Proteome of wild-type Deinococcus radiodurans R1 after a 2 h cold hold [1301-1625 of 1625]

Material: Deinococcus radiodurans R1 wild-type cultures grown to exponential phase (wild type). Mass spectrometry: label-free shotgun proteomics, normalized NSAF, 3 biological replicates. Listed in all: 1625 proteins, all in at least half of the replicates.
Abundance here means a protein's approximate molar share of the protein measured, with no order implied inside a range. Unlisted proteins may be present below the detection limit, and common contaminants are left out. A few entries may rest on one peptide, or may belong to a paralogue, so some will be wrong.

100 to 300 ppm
Gene name	Protein name
alr	Alanine racemase
aroK	Shikimate kinase
cobB	NAD-dependent protein deacylase
DR_0008	YbbR-like protein
DR_0048	YetF C-terminal domain-containing protein
DR_0121	Tetratricopeptide repeat protein
DR_0150	PatA-like N-terminal domain-containing protein
DR_0184	Enoyl-CoA hydratase, putative
DR_0194	Flagellar biosynthesis protein FlgM
DR_0196	Anthranilate synthase component I
DR_0205	ABC transporter, ATP-binding protein
DR_0215	Aminotransferase, class V
DR_0276	SAM-dependent methyltransferase
DR_0283	Branched-chain amino acid ABC transporter, ATP-binding protein
DR_0338	Uncharacterized protein
DR_0394	Uncharacterized protein DR_0394
DR_0439	HesB/YadR/YfhF family protein
DR_0458	Uncharacterized protein
DR_0462	Fe/B12 periplasmic-binding domain-containing protein
DR_0463	Maltooligosyltrehalose synthase
DR_0540	Uncharacterized protein
DR_0550	MutT/nudix family protein
DR_0579	DNA/pantothenate metabolism flavoprotein
DR_0605	GGDEF family protein
DR_0624	NADPH-dependent FMN reductase-like domain-containing protein
DR_0625	AIM24 family protein
DR_0629	Cell division protein FtsQ-related protein
DR_0643	N-6 adenine-specific DNA restriction methylase, putative
DR_0683	N-acetyltransferase domain-containing protein
DR_0716	Oxidoreductase molybdopterin-binding domain-containing protein
DR_0723	Glycosyl hydrolase, family 13
DR_0728	Fructokinase
DR_0729	Hydrolase, CbbY/CbbZ/GpH/YieH family
DR_0758	DUF72 domain-containing protein
DR_0769	Lipoprotein
DR_0841	Putative metal-dependent hydrolase DR_0841
DR_0844	Spermatogenesis-associated protein 20-like TRX domain-containing protein
DR_0875	Zinc metalloprotease, putative
DR_0902	Uncharacterized protein
DR_0932	Polyprenyl synthase
DR_0964	Carboxypeptidase-related protein
DR_1026	Oxidoreductase
DR_1031	(S)-2-hydroxy-acid oxidase
DR_1041	AttH domain-containing protein
DR_1053	Hydrolase, putative
DR_1058	N-acetyltransferase domain-containing protein
DR_1137	N-acetyltransferase domain-containing protein
DR_1174	Sensory box sensor histidine kinase
DR_1216	Uncharacterized protein
DR_1227	Two-component sensor histidine kinase
DR_1234	Prepilin-type N-terminal cleavage/methylation domain-containing protein
DR_1249	Carboxypeptidase regulatory-like domain-containing protein
DR_1259	DNA helicase, SNF2/RAD54 family
DR_1278	Homoserine dehydrogenase
DR_1289	DNA helicase RecQ
DR_1308	Protease, putative
DR_1358	Outer membrane protein
DR_1387	N-acetylmuramoyl-L-alanine amidase, putative
DR_1409	Uncharacterized protein
DR_1420	Putative acetylglutamate kinase-like protein DR_1420
DR_1472	Alpha-amylase
DR_1474	Lipoprotein
DR_1516	Acetolactate synthase
DR_1542	Propionyl-CoA carboxylase, beta subunit, putative
DR_1548	SCP domain-containing protein
DR_1552	Uncharacterized protein
DR_1569	Peptide ABC transporter, permease protein
DR_1570	Peptide ABC transporter, permease protein
DR_1575	Uncharacterized protein
DR_1604	Oligosaccharide deacetylase, putative
DR_1644	Aminoglycoside phosphotransferase domain-containing protein
DR_1672	MnmC-like methyltransferase domain-containing protein
DR_1693	Uncharacterized protein
DR_1711	N-acyl-L-amino acid amidohydrolase
DR_1725	Uncharacterized WD repeat-containing protein DR_1725
DR_1730	Glycolate oxidase iron-sulfur subunit
DR_1818	C-type lysozyme inhibitor domain-containing protein
DR_1838	GTP pyrophosphokinase
DR_1884	Transcriptional regulator
DR_1978	Acetyltransferase, putative
DR_1993	Transglutaminase-like domain-containing protein
DR_2084	Glycerophosphoryl diester phosphodiesterase
DR_2090	Uncharacterized protein
DR_2091	Chalcone synthase, putative
DR_2099	Uncharacterized protein
DR_2108	Molybdate metabolism regulator-related protein
DR_2184	CN hydrolase domain-containing protein
DR_2215	Sucrose phosphatase-like domain-containing protein
DR_2218	Uncharacterized protein
DR_2232	MFS transporter
DR_2233	Calcineurin-like phosphoesterase domain-containing protein
DR_2274	Methyltransferase domain-containing protein
DR_2309	Uncharacterized protein
DR_2344	Uncharacterized protein
DR_2348	Uncharacterized protein
DR_2381	Aldehyde dehydrogenase
DR_2399	Uncharacterized protein
DR_2410	DNA polymerase III, tau/gamma subunit
DR_2419	Sensory box sensor histidine kinase
DR_2436	Uncharacterized protein
DR_2443	Ribosomal protein N-acetyltransferase, putative
DR_2446	Uncharacterized protein
DR_2464	Peptidyl-prolyl cis-trans isomerase
DR_2473	Cytochrome P450
DR_2491	Uncharacterized protein
DR_2505	Peptidase C39-like domain-containing protein
DR_2598	Uncharacterized protein
DR_2613	Hydrolase, CbbY/CbbZ/GpH/YieH family
DR_2626	Carboxylic ester hydrolase
DR_A0054	Acetate CoA-transferase YdiF
DR_A0064	Serine protease, subtilase family
DR_A0141	Uncharacterized protein
DR_A0194	Aminoglycoside phosphotransferase domain-containing protein
DR_A0202	Superoxide dismutase (SodC), Cu-Zn family
DR_A0216	Esterase, putative
DR_A0241	Beta lactamase-related protein
DR_A0258	Ferritin-like domain-containing protein
DR_A0308	Transcriptional regulator, TetR family
DR_A0320	Urea/short-chain amide ABC transporter, periplasmic urea/short-chain amide-binding protein
DR_A0357	Response regulator
DR_B0054	Uncharacterized protein
DR_B0069	Serine protease, subtilase family
DR_B0081	DNA-binding response regulator
DR_B0099	Microbial-type PARG catalytic domain-containing protein
hisB	Imidazoleglycerol-phosphate dehydratase
mnmG	tRNA uridine 5-carboxymethylaminomethyl modification enzyme MnmG
moaD	Molybdopterin synthase sulfur carrier subunit
mqnB	Futalosine hydrolase
mqnE	Aminodeoxyfutalosine synthase
prfA	Peptide chain release factor 1
proB	Glutamate 5-kinase
pstB	Phosphate import ATP-binding protein PstB
recF	DNA replication and repair protein RecF
recN	DNA repair protein RecN
recR	Recombination protein RecR
rlmH	Ribosomal RNA large subunit methyltransferase H
sbcC	Nuclease SbcCD subunit C
tmk	Thymidylate kinase
trpD	Anthranilate phosphoribosyltransferase
trpF	N-(5'-phosphoribosyl)anthranilate isomerase
trpS2	Tryptophan--tRNA ligase 2
truD	tRNA pseudouridine synthase D
ung	Uracil-DNA glycosylase

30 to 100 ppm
Gene	Protein name
ansA	Probable L-asparaginase
cmk	Cytidylate kinase
dnaE	DNA polymerase III subunit alpha
DR_0029	2-oxo acid dehydrogenase, E1 component, alpha subunit
DR_0058	Serine/threonine protein kinase, putative
DR_0075	Methyl-accepting transducer domain-containing protein
DR_0093	Phytoene dehydrogenase, putative
DR_0095	ABC transporter, ATP-binding protein
DR_0096	ABC transporter, ATP-binding protein, MsbA family
DR_0108	SSD domain-containing protein
DR_0122	Metalloenzyme domain-containing protein
DR_0137	DUF4357 domain-containing protein
DR_0160	Uncharacterized protein
DR_0176	D-alanyl-D-alanine carboxypeptidase, putative
DR_0211	Small-conductance mechanosensitive channel
DR_0214	DUF4258 domain-containing protein
DR_0219	RiboL-PSP-HEPN domain-containing protein
DR_0271	Uncharacterized protein
DR_0327	Periplasmic serine protease, HtrA/DegQ/DegS family
DR_0329	MutT/nudix family protein
DR_0397	Molybdopterin oxidoreductase
DR_0400	Uncharacterized FtsK-like protein DR_0400
DR_0436	Cytochrome B6
DR_0442	Twitching motility protein
DR_0466	Sensory box/GGDEF family protein
DR_0471	Cytokinin riboside 5'-monophosphate phosphoribohydrolase
DR_0474	ABC transporter, permease protein
DR_0484	Sel1 repeat family protein
DR_0542	Glycerophosphoryl diester phosphodiesterase, putative
DR_0554	Uncharacterized protein
DR_0572	Sporulation protein SpoIID-related protein
DR_0577	Sensor histidine kinase
DR_0580	Acetyltransferase, putative
DR_0615	Transcriptional regulator, LysR family
DR_0618	Uncharacterized protein
DR_0658	Metallo-beta-lactamase domain-containing protein
DR_0671	Aminotransferase, class I
DR_0676	Acetyltransferase, putative
DR_0685	DUF11 domain-containing protein
DR_0687	DUF11 domain-containing protein
DR_0688	DUF11 domain-containing protein
DR_0719	Uncharacterized protein
DR_0724	Bacterial transcriptional activator domain-containing protein
DR_0738	TolC family protein
DR_0750	Sensory box/GGDEF family protein
DR_0761	Calcineurin-like phosphoesterase domain-containing protein
DR_0766	Pyrrolo-quinoline quinone repeat domain-containing protein
DR_0773	Uncharacterized protein
DR_0784	MutT/nudix family protein
DR_0786	Uroporphyrinogen-III synthase, putative
DR_0793	Bacterial bifunctional deaminase-reductase C-terminal domain-containing protein
DR_0804	Sigma factor, putative
DR_0881	Cation transport system protein, putative
DR_0894	PRC-barrel domain-containing protein
DR_0933	Alpha-amlyase
DR_0934	Transcriptional regulator, MerR family
DR_1003	Transcriptional regulator
DR_1076	Cell wall synthesis protein, putative
DR_1169	Uncharacterized protein
DR_1178	PhzF family phenazine biosynthesis protein
DR_1179	phospholipase D
DR_1189	Methylmalonyl-CoA mutase, alpha subunit, chain A
DR_1201	Uncharacterized protein
DR_1232	Pilin, type IV, putative
DR_1240	Citrate lyase subunit beta-like protein
DR_1416	Uncharacterized protein
DR_1435	Putative gluconeogenesis factor
DR_1520	Ribosomal RNA small subunit methyltransferase E
DR_1550	FtsE protein
DR_1581	ABC transporter, ATP-binding protein
DR_1599	Serine protease
DR_1600	Endonuclease I
DR_1635	ABC transporter, ATP-binding protein, EF-3 family
DR_1684	Pseudouridine synthase, putative
DR_1688	Uncharacterized protein
DR_1721	DUF4238 domain-containing protein
DR_1724	Amine oxidase domain-containing protein
DR_1780	Uncharacterized protein
DR_1791	Anthranilate synthase component I
DR_1795	Lipoprotein
DR_1805	Uncharacterized protein
DR_1871	Chloromuconate cycloisomerase, putative
DR_1873	PEGA domain-containing protein
DR_1888	Acetoacetate decarboxylase
DR_1923	DUF4139 domain-containing protein
DR_1929	Glycerol uptake facilitator protein
DR_1937	Serine protease, subtilase family
DR_1964	General secretion pathway protein E
DR_1981	HD domain-containing protein
DR_2000	MccF protein, putative
DR_2014	Glyoxalase-like domain-containing protein
DR_2019	Thioredoxin-like fold domain-containing protein
DR_2051	ABC transporter, ATP-binding protein, MDR family
DR_2118	Branched-chain amino acid ABC transporter, ATP-binding protein
DR_2145	ABC transporter, ATP-binding protein
DR_2159	Peptidoglycan binding-like domain-containing protein
DR_2173	WGR domain-containing protein
DR_2192	ABC transporter, ATP-binding protein
DR_2219	ATP/GTP-binding protein
DR_2223	Tellurium resistance protein TerA
DR_2271	Uncharacterized protein
DR_2272	MutT/nudix family protein
DR_2284	Manganese ABC transporter, ATP-binding protein, putative
DR_2299	GGDEF family protein
DR_2301	Uncharacterized protein
DR_2312	Carbohydrate kinase, PfkB family
DR_2318	Uncharacterized protein
DR_2326	TM2 domain-containing protein
DR_2334	N-acetyltransferase domain-containing protein
DR_2349	Uncharacterized protein
DR_2350	Uncharacterized protein
DR_2407	DUF2231 domain-containing protein
DR_2431	Permease
DR_2433	Nitrilase-related protein
DR_2453	Cation-transporting ATPase
DR_2463	Transport protein, putative
DR_2501	Transcriptional regulator, sugar-binding, putative
DR_2511	PSP1 C-terminal domain-containing protein
DR_2513	PPM-type phosphatase domain-containing protein
DR_2516	Peptidase M16 C-terminal domain-containing protein
DR_2539	Iron dependent repressor, putative
DR_2546	Protein kinase domain-containing protein
DR_2557	Metallo-beta-lactamase domain-containing protein
DR_2584	DNA-3-methyladenine glycosidase II, putative
DR_2585	Uncharacterized protein DR_2585
DR_2592	PASTA domain-containing protein
DR_2601	Phosphodiester glycosidase domain-containing protein
DR_2609	BrkB protein, putative
DR_2625	Lipid-A-disaccharide synthase
DR_A0034	UDP-galactose-lipid carrier transferase
DR_A0045	Uncharacterized protein
DR_A0049	Response regulator
DR_A0055	Ribokinase
DR_A0061	Drug transport protein, putative
DR_A0063	LmbE-related protein
DR_A0190	FlgD Ig-like domain-containing protein
DR_A0205	Sensor histidine kinase
DR_A0220	Aldehyde dehydrogenase
DR_A0223	4-hydroxyphenylacetate-3-hydroxylase
DR_A0255	Aculeacin A acylase
DR_A0288	Tetratricopeptide repeat protein
DR_A0294	Bacterial alpha-2-macroglobulin MG10 domain-containing protein
DR_A0309	Long-chain fatty acid--CoA ligase
DR_A0347	Metallo-beta-lactamase domain-containing protein
DR_A0361	Cation transporter, putative
DR_A0363	P49 secreted protein
DR_A0368	Glycosyltransferase
DR_B0011	Histidinol-phosphate aminotransferase
DR_B0023	Serine aminopeptidase S33 domain-containing protein
DR_B0033	Arylesterase/monoxygenase
DR_B0037	EF-hand domain-containing protein
DR_B0094	RNA ligase domain-containing protein
DR_B0112	DUF3592 domain-containing protein
DR_B0128	Hemolysin, putative
DR_B0135	RNA helicase, putative
DR_B0136	ATP-dependent helicase HepA
DR_B0137	site-specific DNA-methyltransferase (adenine-specific)
DR_B0141	HicB-related protein
DR_B0142	Preprotein translocase subunit SecB
DR_C0006	Uncharacterized protein
DR_C0007	7-cyano-7-deazaguanine synthase
DR_C0034	Coenzyme PQQ synthesis protein, putative
hutI	Imidazolonepropionase
ispE	4-diphosphocytidyl-2-C-methyl-D-erythritol kinase
kynA	Tryptophan 2,3-dioxygenase
ldh	L-lactate dehydrogenase
menC	o-succinylbenzoate synthase
mutL	DNA mismatch repair protein MutL
mutM	Formamidopyrimidine-DNA glycosylase
pckA	Phosphoenolpyruvate carboxykinase (ATP)
recO	DNA repair protein RecO
tam	Trans-aconitate 2-methyltransferase
thrB	Homoserine kinase
tig	Trigger factor
treZ	Malto-oligosyltrehalose trehalohydrolase
truB	tRNA pseudouridine synthase B
uvsE	UV DNA damage endonuclease

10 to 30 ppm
Symbol	Name
DR_0873	O-acetylhomoserine (Thiol)-lyase
DR_1219	Ferrous iron transport protein B
DR_2404	ABC transporter, ATP-binding protein, MsbA family
DR_A0247	Drug transport protein, putative
DR_C0036	Oxidative cyclase, putative